Delta-aminolevulinic acid dehydratase (VIT_18s0001g02550) in Vitis vinifera [A5B0X9]

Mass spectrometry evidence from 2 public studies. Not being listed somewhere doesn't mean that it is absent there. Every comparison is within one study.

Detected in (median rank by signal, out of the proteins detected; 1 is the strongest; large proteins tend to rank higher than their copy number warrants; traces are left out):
- leaf  rank 440 of 2900 (1 study)
- leaf (Vitis vinifera with Grapevine red blotch virus)  rank 460 of 3000 (1 study)
- young leaf  rank 540 of 2400 (1 study)
- young leaf (Vitis vinifera with Grapevine red blotch virus)  rank 660 of 2400 (1 study)
- berry mesocarp  rank 560 of 1400 (1 study)
- leaf petiole (Vitis vinifera with Grapevine red blotch virus)  rank 2400 of 4000 (1 study)
- leaf petiole  rank 2700 of 3900 (1 study)

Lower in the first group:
- berry mesocarp of Niagara Rosada grapevine; veraison vs pre-veraison: quantified only in Pre-veraison (n=3)
- berry mesocarp of Niagara Rosada grapevine; post-veraison vs pre-veraison: quantified only in Pre-veraison (n=3)